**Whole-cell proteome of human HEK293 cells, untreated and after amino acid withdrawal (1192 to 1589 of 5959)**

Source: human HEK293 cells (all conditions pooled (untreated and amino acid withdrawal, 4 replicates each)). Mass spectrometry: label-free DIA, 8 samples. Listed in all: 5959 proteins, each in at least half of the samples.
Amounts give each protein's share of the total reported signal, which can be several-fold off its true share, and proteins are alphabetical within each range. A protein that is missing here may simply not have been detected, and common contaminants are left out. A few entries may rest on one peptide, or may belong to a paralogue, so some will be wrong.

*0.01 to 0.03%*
- AAAS [Q9NRG9]
- AAMP [Q13685]
- AGK [Q53H12]
- AGPS [O00116]
- AHCYL1 [O43865]
- AIFM1 [O95831]
- ALDH7A1 [P49419]
- ARF5 [P84085]
- ARFGAP2 [Q8N6H7]
- ARL6IP5 [O75915]
- ARMC6 [Q6NXE6]
- ATP6V1E1 [P36543]
- BABAM2 [Q9NXR7]
- BCAS2 [O75934]
- BCAT1 [P54687]
- BCL2L2 [Q92843]
- BOP1 [Q14137]
- BRD2 [P25440]
- BYSL [Q13895]
- CALM1/CALM2/CALM3 [P0DP23]
- CAPN2 [P17655]
- CAPNS1 [P04632]
- CARM1 [Q86X55]
- CBX1 [P83916]
- CCDC134 [Q9H6E4]
- CCDC6 [Q16204]
- CCDC86 [Q9H6F5]
- CD2AP [Q9Y5K6]
- CD2BP2 [O95400]
- CD59 [P13987]
- CDC42 [P60953]
- CDC73 [Q6P1J9]
- CDK11B [P21127]
- CDK4 [P11802]
- CEPT1 [Q9Y6K0]
- CFDP1 [Q9UEE9]
- CHD1L [Q86WJ1]
- CHTOP [Q9Y3Y2]
- CIAPIN1 [Q6FI81]
- CKS2 [P33552]
- CLTB [P09497]
- CMSS1 [Q9BQ75]
- CNBP [P62633]
- CNDP2 [Q96KP4]
- COIL [P38432]
- COTL1 [Q14019]
- COX7C [P15954]
- CPSF7 [Q8N684]
- CRIPT [Q9P021]
- CSNK2B [P67870]
- CTBP1 [Q13363]
- CTNNA1 [P35221]
- CTSB [P07858]
- CUL3 [Q13618]
- CUL4B [Q13620]
- CYB5R3 [P00387]
- DBI [P07108]
- DDI2 [Q5TDH0]
- DDX20 [Q9UHI6]
- DDX47 [Q9H0S4]
- DDX56 [Q9NY93]
- DDX6 [P26196]
- DFFA [O00273]
- DHFR [P00374]
- DHX30 [Q7L2E3]
- DHX36 [Q9H2U1]
- DKC1 [O60832]
- DNAJA3 [Q96EY1]
- DNAJB1 [P25685]
- DNAJC2 [Q99543]
- DNAJC9 [Q8WXX5]
- DNM1L [O00429]
- DNPH1 [O43598]
- DTYMK [P23919]
- DYNLRB1 [Q9NP97]
- EFHD2 [Q96C19]
- EIF2B2 [P49770]
- ELOC [Q15369]
- ENAH [Q8N8S7]
- EPS15L1 [Q9UBC2]
- ERP44 [Q9BS26]
- ESF1 [Q9H501]
- EXOSC6 [Q5RKV6]
- EXOSC8 [Q96B26]
- FAM162A [Q96A26]
- FARSA [Q9Y285]
- FMR1 [Q06787]
- FTSJ3 [Q8IY81]
- GAPVD1 [Q14C86]
- GATAD2A [Q86YP4]
- GDI1 [P31150]
- GEMIN4 [P57678]
- GEMIN6 [Q8WXD5]
- GFM1 [Q96RP9]
- GFPT1 [Q06210]
- GFUS [Q13630]
- GGCT [O75223]
- GLMN [Q92990]
- GLUL [P15104]
- GNL1 [P36915]
- GNS [P15586]
- GOPC [Q9HD26]
- GORASP2 [Q9H8Y8]
- GPKOW [Q92917]
- GPS1 [Q13098]
- GPX4 [P36969]
- GRPEL1 [Q9HAV7]
- GTPBP4 [Q9BZE4]
- HADHA [P40939]
- HBS1L [Q9Y450]
- HGH1 [Q9BTY7]
- HM13 [Q8TCT9]
- HSD17B12 [Q53GQ0]
- HSPBP1 [Q9NZL4]
- HUWE1 [Q7Z6Z7]
- IGBP1 [P78318]
- IGF2BP2 [Q9Y6M1]
- ILKAP [Q9H0C8]
- IRF2BP2 [Q7Z5L9]
- IWS1 [Q96ST2]
- KIF11 [P52732]
- KIF2A [O00139]
- KIF2C [Q99661]
- LAMP2 [P13473]
- LANCL1 [O43813]
- LASP1 [Q14847]
- LBR [Q14739]
- LIMA1 [Q9UHB6]
- LRRC40 [Q9H9A6]
- LSM14A [Q8ND56]
- LSM2 [Q9Y333]
- LTV1 [Q96GA3]
- LYAR [Q9NX58]
- MARCKSL1 [P49006]
- MAT2B [Q9NZL9]
- MESD [Q14696]
- METTL1 [Q9UBP6]
- MMTAG2 [Q9BU76]
- MRGPRG [Q86SM5]
- MRPL21 [Q7Z2W9]
- MRPS18A [Q9NVS2]
- MRPS22 [P82650]
- MTA3 [Q9BTC8]
- MTAP [Q13126]
- MTDH [Q86UE4]
- MTHFD2 [P13995]
- MYCBP [Q99417]
- NAE1 [Q13564]
- NAPA [P54920]
- NCAPD2 [Q15021]
- NCAPG [Q9BPX3]
- NCAPH [Q15003]
- NCK1 [P16333]
- NDRG3 [Q9UGV2]
- NDUFA9 [Q16795]
- NDUFB10 [O96000]
- NDUFB11 [Q9NX14]
- NDUFS3 [O75489]
- NEDD8 [Q15843]
- NIP7 [Q9Y221]
- NKRF [O15226]
- NOA1 [Q8NC60]
- NOB1 [Q9ULX3]
- NOP14 [P78316]
- NOP56 [O00567]
- NOSIP [Q9Y314]
- NRDC [O43847]
- NSA2 [O95478]
- NSFL1C [Q9UNZ2]
- NUMA1 [Q14980]
- NUP153 [P49790]
- NUP205 [Q92621]
- NUP35 [Q8NFH5]
- NUP54 [Q7Z3B4]
- NXF1 [Q9UBU9]
- OCIAD1 [Q9NX40]
- OGT [O15294]
- OSBP [P22059]
- OSGEP [Q9NPF4]
- OSTF1 [Q92882]
- OTUB1 [Q96FW1]
- PAXBP1 [Q9Y5B6]
- PCID2 [Q5JVF3]
- PDCD6 [O75340]
- PES1 [O00541]
- PFDN4 [Q9NQP4]
- PFKL [P17858]
- PFKM [P08237]
- PGAM5 [Q96HS1]
- PKN2 [Q16513]
- PLXNB2 [O15031]
- PM20D2 [Q8IYS1]
- PMM2 [O15305]
- PMPCA [Q10713]
- PNPO [Q9NVS9]
- POLR1D [P0DPB6]
- PPIG [Q13427]
- PPP4C [P60510]
- PPP4R2 [Q9NY27]
- PPP4R3A [Q6IN85]
- PRDX5 [P30044]
- PREP [P48147]
- PRPF31 [Q8WWY3]
- PRPF38A [Q8NAV1]
- PRPF4 [O43172]
- PSAP [P07602]
- PSMF1 [Q92530]
- PSMG2 [Q969U7]
- PSPH [P78330]
- PTPN11 [Q06124]
- PUS7 [Q96PZ0]
- PWP2 [Q15269]
- PYCR2 [Q96C36]
- RAB2A [P61019]
- RAB6A [P20340]
- RAB9A [P51151]
- RACGAP1 [Q9H0H5]
- RANBP6 [O60518]
- RBM10 [P98175]
- RBM26 [Q5T8P6]
- RCN2 [Q14257]
- RDH13 [Q8NBN7]
- RELA [Q04206]
- REXO2 [Q9Y3B8]
- RNASEH2A [O75792]
- RPAP3 [Q9H6T3]
- RPN2 [P04844]
- RPS6KA3 [P51812]
- RRP9 [O43818]
- SCAMP3 [O14828]
- SEC13 [P55735]
- SEC22B [O75396]
- SH3GLB1 [Q9Y371]
- SLBP [Q14493]
- SLK [Q9H2G2]
- SMAP [O00193]
- SMARCA4 [P51532]
- SMARCE1 [Q969G3]
- SNX9 [Q9Y5X1]
- SOD2 [P04179]
- SORD [Q00796]
- SRPK1 [Q96SB4]
- SRPRB [Q9Y5M8]
- SSR4 [P51571]
- STAG2 [Q8N3U4]
- STAT1 [P42224]
- STAU1 [O95793]
- STK24 [Q9Y6E0]
- STT3A [P46977]
- SUPT5H [O00267]
- SUPT6H [Q7KZ85]
- SURF6 [O75683]
- TBC1D15 [Q8TC07]
- TBC1D24 [Q9ULP9]
- TBL1XR1 [Q9BZK7]
- TBL3 [Q12788]
- THOP1 [P52888]
- TMED5 [Q9Y3A6]
- TMEM33 [P57088]
- TNPO2 [O14787]
- TRA2A [Q13595]
- TRRAP [Q9Y4A5]
- TWF1 [Q12792]
- TXLNG [Q9NUQ3]
- TXNL1 [O43396]
- U2SURP [O15042]
- UBA5 [Q9GZZ9]
- UBA6 [A0AVT1]
- UBE2E1 [P51965]
- UBE2O [Q9C0C9]
- UCK2 [Q9BZX2]
- UGDH [O60701]
- UGGT1 [Q9NYU2]
- UMPS [P11172]
- UQCRFS1 [P47985]
- UTP14A [Q9BVJ6]
- UTP15 [Q8TED0]
- VRK1 [Q99986]
- WBP11 [Q9Y2W2]
- WDR75 [Q8IWA0]
- XPOT [O43592]
- ZC3HAV1 [Q7Z2W4]
- ZNF326 [Q5BKZ1]
- ZYX [Q15942]

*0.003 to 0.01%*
- ACO2 [Q99798]
- ADD1 [P35611]
- AMPD2 [Q01433]
- AP3D1 [O14617]
- ARFIP1 [P53367]
- ARHGAP12 [Q8IWW6]
- ARL8B [Q9NVJ2]
- ATG3 [Q9NT62]
- ATP6V1H [Q9UI12]
- BAG6 [P46379]
- BRD4 [O60885]
- CBFB [Q13951]
- CCDC12 [Q8WUD4]
- CDK12 [Q9NYV4]
- CIP2A [Q8TCG1]
- CMBL [Q96DG6]
- CNOT1 [A5YKK6]
- COPS4 [Q9BT78]
- COPS6 [Q7L5N1]
- COX7A2 [P14406]
- CPVL [Q9H3G5]
- CREB1 [P16220]
- CSTF1 [Q05048]
- CUL2 [Q13617]
- CUTA [O60888]
- DDX50 [Q9BQ39]
- DIABLO [Q9NR28]
- DNMT1 [P26358]
- DNTTIP2 [Q5QJE6]
- DPYSL3 [Q14195]
- DRG2 [P55039]
- EIF4EBP1 [Q13541]
- EML4 [Q9HC35]
- ENOPH1 [Q9UHY7]
- FAF1 [Q9UNN5]
- FAM50A [Q14320]
- FBXL19 [Q6PCT2]
- GATD3 [P0DPI2]
- GEMIN5 [Q8TEQ6]
- GMNN [O75496]
- GMPPB [Q9Y5P6]
- GNPNAT1 [Q96EK6]
- GPHN [Q9NQX3]
- GTF2B [Q00403]
- HAX1 [O00165]
- HDDC2 [Q7Z4H3]
- HELLS [Q9NRZ9]
- HSPA2 [P54652]
- IMPA1 [P29218]
- ISOC1 [Q96CN7]
- KPNA4 [O00629]
- LAMTOR1 [Q6IAA8]
- LETM1 [O95202]
- LRATD2 [Q96KN1]
- MAP1LC3B2/MAP1LC3B [A6NCE7]
- MAP2K1 [Q02750]
- MAPK3 [P27361]
- MCMBP [Q9BTE3]
- MTCH2 [Q9Y6C9]
- NAA25 [Q14CX7]
- NCBP2 [P52298]
- NCDN [Q9UBB6]
- NDUFA13 [Q9P0J0]
- NDUFA5 [Q16718]
- NDUFV2 [P19404]
- NHERF1 [O14745]
- NOC4L [Q9BVI4]
- NT5DC1 [Q5TFE4]
- NUBP1 [P53384]
- NUCB1 [Q02818]
- NUFIP2 [Q7Z417]
- NUP62 [P37198]
- PAF1 [Q8N7H5]
- PATL1 [Q86TB9]
- PDE12 [Q6L8Q7]
- PGRMC2 [O15173]
- PHAX [Q9H814]
- PHPT1 [Q9NRX4]
- PITHD1 [Q9GZP4]
- PLS1 [Q14651]
- POLR2A [P24928]
- PPP1R2 [P41236]
- PPP1R7 [Q15435]
- PPP2R5D [Q14738]
- PPP3CA [Q08209]
- PREPL [Q4J6C6]
- PRMT3 [O60678]
- PSMD7 [P51665]
- QTRT1 [Q9BXR0]
- RAD50 [Q92878]
- RAE1 [P78406]
- RCL1 [Q9Y2P8]
- RNASEH2C [Q8TDP1]
- RNF40 [O75150]
- SDHA [P31040]
- SENP3 [Q9H4L4]
- SF3B5 [Q9BWJ5]
- SMAD5 [Q99717]
- SUCLG2 [Q96I99]
- TMEM263 [Q8WUH6]
- TMOD3 [Q9NYL9]
- TOMM20 [Q15388]
- TPX2 [Q9ULW0]
- TRIP13 [Q15645]
- TSFM [P43897]
- TUBA1A [Q71U36]
- UBA3 [Q8TBC4]
- UBL5 [Q9BZL1]
- UBLCP1 [Q8WVY7]
- UNC45A [Q9H3U1]
- USP39 [Q53GS9]
- YTHDF3 [Q7Z739]
- ZC3H14 [Q6PJT7]
- ZC3HAV1L [Q96H79]